2-Hydroxyglutaric acid (entries 1 to 215 of 430)

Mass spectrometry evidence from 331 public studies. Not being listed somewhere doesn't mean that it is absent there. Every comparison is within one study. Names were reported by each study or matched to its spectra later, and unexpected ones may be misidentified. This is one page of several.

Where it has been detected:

* blood plasma (Homo sapiens)	27 studies
* liver (Mus musculus)	22 studies
* blood serum (Mus musculus)	20 studies
* blood plasma (Mus musculus)	14 studies
* blood serum (Homo sapiens)	13 studies
* feces (Homo sapiens)	11 studies
* urine (Homo sapiens)	8 studies
* K562 cells (Homo sapiens)	7 studies
* kidney (Mus musculus)	7 studies
* feces (Mus musculus)	7 studies
* cecal contents (Mus musculus)	7 studies
* cultured cells (Escherichia coli)	6 studies
* heart (Mus musculus)	6 studies
* cerebrospinal fluid (Homo sapiens)	5 studies
* bone marrow-derived macrophages (Mus musculus)	5 studies
* liver (Rattus norvegicus)	5 studies
* cultured cells (Saccharomyces cerevisiae)	5 studies
* lung (Mus musculus)	4 studies
* gastrocnemius muscle (Mus musculus)	4 studies
* feces (microbial community with Homo sapiens)	4 studies
* skeletal muscle (Bos taurus)	3 studies
* liver (Homo sapiens)	3 studies
* left ventricle (Homo sapiens)	3 studies
* brain (Mus musculus)	3 studies
* CD8+ T cells (Mus musculus)	3 studies
* skeletal muscle (Mus musculus)	3 studies
* cerebrospinal fluid (Mus musculus)	3 studies
* cecum (Mus musculus)	3 studies
* blood plasma (Rattus norvegicus)	3 studies
* larva (Danio rerio)	2 studies
* whole body (Drosophila melanogaster)	2 studies
* head (Drosophila melanogaster)	2 studies
* saliva (Homo sapiens)	2 studies
* 786-O cells (Homo sapiens)	2 studies
* PC-3 cells (Homo sapiens)	2 studies
* red blood cells (Homo sapiens)	2 studies
* HEK293 cells (Homo sapiens)	2 studies
* HEK293T cells (Homo sapiens)	2 studies
* soleus muscle (Mus musculus)	2 studies
* hippocampus (Mus musculus)	2 studies
* brown adipose tissue (Mus musculus)	2 studies
* CD4+ T cells (Mus musculus)	2 studies
* colon (Mus musculus)	2 studies
* cerebral cortex (Mus musculus)	2 studies
* colon contents (Mus musculus)	2 studies
* urine (Rattus norvegicus)	2 studies
* heart (Rattus norvegicus)	2 studies
* hippocampus (Rattus norvegicus)	2 studies
* right ventricle (Rattus norvegicus)	2 studies
* cultured cells (Salmonella enterica)	2 studies
* cultured cells (Acinetobacter johnsonii)	1 study
* cultured cells (Acinetobacter radioresistens)	1 study
* bulb (Allium sativum)	1 study
* whole animal (Aphaenogaster picea)	1 study
* seedling (Arabidopsis thaliana)	1 study
* seedling shoots (Arabidopsis thaliana)	1 study
* inflorescence (Arabidopsis thaliana)	1 study
* leaf (Arabidopsis thaliana)	1 study
* root (Arabidopsis thaliana)	1 study
* cultured cells (Auxenochlorella protothecoides)	1 study
* cultured cells (Beauveria bassiana)	1 study
* blood serum (Bos indicus)	1 study
* blood plasma (Bos taurus)	1 study
* uterine fluid (Bos taurus)	1 study
* root (Brassica napus with Plasmodiophora brassicae)	1 study
* whole animal (Caenorhabditis elegans)	1 study
* L1 larva (Caenorhabditis elegans)	1 study
* duodenum (Canis lupus familiaris)	1 study
* ileum (Canis lupus familiaris)	1 study
* colon (Canis lupus familiaris)	1 study
* rectum (Canis lupus familiaris)	1 study
* biceps femoris muscle (Canis lupus familiaris)	1 study
* long digital extensor muscle (Canis lupus familiaris)	1 study
* blood serum (Canis lupus familiaris)	1 study
* MDCK cells (Canis lupus familiaris)	1 study
* edible part (Capsicum annuum)	1 study
* edible part (Cicer arietinum)	1 study
* brain (Danio rerio)	1 study
* eye (Danio rerio)	1 study
* fin (Danio rerio)	1 study
* heart (Danio rerio)	1 study
* intestine (Danio rerio)	1 study
* liver (Danio rerio)	1 study
* muscle (Danio rerio)	1 study
* blood serum (Danio rerio)	1 study
* edible part (Daucus carota)	1 study
* larva (Drosophila melanogaster)	1 study
* whole body (Drosophila pseudoobscura)	1 study
* whole body (Drosophila sechellia)	1 study
* whole body (Drosophila simulans)	1 study
* larva (Duponchelia fovealis)	1 study
* feces (Felis catus)	1 study
* edible part (Fragaria x ananassa)	1 study
* fruit (Fragaria x ananassa)	1 study
* edible part (Glycine max)	1 study
* latex (Hevea brasiliensis)	1 study
* autonomic ganglia cancer cell lines (Homo sapiens)	1 study
* biliary tract cancer cell lines (Homo sapiens)	1 study
* bone cancer cell lines (Homo sapiens)	1 study
* breast cancer cell lines (Homo sapiens)	1 study
* central nervous system cancer cell lines (Homo sapiens)	1 study
* endometrium cancer cell lines (Homo sapiens)	1 study
* haematopoietic and lymphoid cancer cell lines (Homo sapiens)	1 study
* kidney cancer cell lines (Homo sapiens)	1 study
* large intestine cancer cell lines (Homo sapiens)	1 study
* liver cancer cell lines (Homo sapiens)	1 study
* lung cancer cell lines (Homo sapiens)	1 study
* esophagus cancer cell lines (Homo sapiens)	1 study
* ovary cancer cell lines (Homo sapiens)	1 study
* pancreas cancer cell lines (Homo sapiens)	1 study
* pleura cancer cell lines (Homo sapiens)	1 study
* prostate cancer cell lines (Homo sapiens)	1 study
* salivary gland cancer cell lines (Homo sapiens)	1 study
* skin cancer cell lines (Homo sapiens)	1 study
* soft tissue cancer cell lines (Homo sapiens)	1 study
* stomach cancer cell lines (Homo sapiens)	1 study
* thyroid cancer cells (Homo sapiens)	1 study
* upper aerodigestive tract cancer cell lines (Homo sapiens)	1 study
* urinary tract cancer cells (Homo sapiens)	1 study
* PLC cells (Homo sapiens)	1 study
* MDA-MB-468 cells (Homo sapiens)	1 study
* scalp (Homo sapiens)	1 study
* HT-29 cells (Homo sapiens)	1 study
* breast milk (Homo sapiens)	1 study
* skeletal muscle (Homo sapiens)	1 study
* DIPG cells (Homo sapiens)	1 study
* HepG2 cells (Homo sapiens)	1 study
* neuroblastoma cell lines (Homo sapiens)	1 study
* osteosarcoma cell lines (Homo sapiens)	1 study
* ovarian cancer cell lines (Homo sapiens)	1 study
* soft tissue sarcoma cells (Homo sapiens)	1 study
* skin fibroblasts (Homo sapiens)	1 study
* blood serum (Homo sapiens with Plasmodium falciparum)	1 study
* feces (Homo sapiens with microbial community)	1 study
* fibroblasts (Homo sapiens)	1 study
* blood platelets (Homo sapiens)	1 study
* HK-2 cells (Homo sapiens)	1 study
* 786-M1A cells (Homo sapiens)	1 study
* 786-M2A cells (Homo sapiens)	1 study
* HOG cells (Homo sapiens)	1 study
* brain organoids (Homo sapiens)	1 study
* MOLM-13 cells (Homo sapiens)	1 study
* neutrophils (Homo sapiens)	1 study
* thyroid (Homo sapiens)	1 study
* hPSC-derived Schwann cells (Homo sapiens)	1 study
* fallopian tube epithelial cells (Homo sapiens)	1 study
* ovarian cancer cells (Homo sapiens)	1 study
* BIN-67 cells (Homo sapiens)	1 study
* UOK262 cells (Homo sapiens)	1 study
* right ventricle (Homo sapiens)	1 study
* cerebellum (Homo sapiens)	1 study
* inferior temporal gyrus (Homo sapiens)	1 study
* prostate tumor xenograft (Homo sapiens with Mus musculus)	1 study
* multiple myeloma cells (Homo sapiens)	1 study
* peripheral blood mononuclear cells (Homo sapiens)	1 study
* tumor-associated myeloid cells (Homo sapiens)	1 study
* rectal tumor (Homo sapiens)	1 study
* glioblastoma cells (Homo sapiens)	1 study
* JHOC-5 cells (Homo sapiens)	1 study
* skin-derived cells (Homo sapiens)	1 study
* U2OS cells (Homo sapiens)	1 study
* pulmonary artery smooth muscle cells (Homo sapiens)	1 study
* lymphoblastoid cells (Homo sapiens)	1 study
* lung tumor (Homo sapiens)	1 study
* MIA PaCa-2 cells (Homo sapiens)	1 study
* red blood cells (Homo sapiens with Babesia divergens)	1 study
* natural killer cells (Homo sapiens)	1 study
* IMR-90 cells (Homo sapiens)	1 study
* clear cell renal cell carcinoma (Homo sapiens)	1 study
* kidney (Homo sapiens)	1 study
* 143B cells (Homo sapiens)	1 study
* 143B cells (Homo sapiens with Saccharomyces cerevisiae)	1 study
* SEM cells (Homo sapiens)	1 study
* NALM-6 cells (Homo sapiens)	1 study
* MDA-MB-231 cells (Homo sapiens)	1 study
* MDS-L cells (Homo sapiens)	1 study
* SEM cells from CNS (Homo sapiens)	1 study
* edible part (Lactuca sativa)	1 study
* leaf (Lactuca sativa)	1 study
* seed (Lens culinaris)	1 study
* cecal contents (Mesocricetus auratus)	1 study
* juvenile (Metacarcinus magister)	1 study
* blood plasma (Mirounga angustirostris)	1 study
* gut (Mus musculus)	1 study
* hindbrain (Mus musculus)	1 study
* feces (Mus musculus with Bacteroides acidifaciens)	1 study
* feces (Mus musculus with Clostridia)	1 study
* feces (Mus musculus with Escherichia coli)	1 study
* spinal cord (Mus musculus)	1 study
* heart left ventricle (Mus musculus)	1 study
* cecal contents (Mus musculus with Clostridioides difficile)	1 study
* cortical astrocytes (Mus musculus)	1 study
* blood serum (Mus musculus with Pseudomonas aeruginosa)	1 study
* tumor interstitial fluid (Mus musculus)	1 study
* kidney cortex (Mus musculus)	1 study
* quadriceps muscle (Mus musculus)	1 study
* cecal contents (Mus musculus with Clostridium sporogenes)	1 study
* feces (Mus musculus with Clostridium sporogenes)	1 study
* urine (Mus musculus)	1 study
* soft tissue sarcoma (Mus musculus)	1 study
* cecal contents (Mus musculus with Bacteroides thetaiotaomicron with Clostridium sporogenes with Escherichia coli)	1 study
* cecal contents (Mus musculus with Bacteroides thetaiotaomicron with Clostridium sporogenes with Escherichia coli with Clostridioides difficile)	1 study
* blood plasma (Mus musculus with Plasmodium chabaudi)	1 study
* podocytes (Mus musculus)	1 study
* hypothalamus (Mus musculus)	1 study
* medulla (Mus musculus)	1 study
* midbrain (Mus musculus)	1 study
* olfactory bulb (Mus musculus)	1 study
* pons (Mus musculus)	1 study
* thalamus (Mus musculus)	1 study
* basal ganglia (Mus musculus)	1 study
* spleen (Mus musculus)	1 study
* skeletal muscle (tibialis anterior) (Mus musculus)	1 study
* skeletal muscle (upper arm) (Mus musculus)	1 study
* 4T1 cells (Mus musculus)	1 study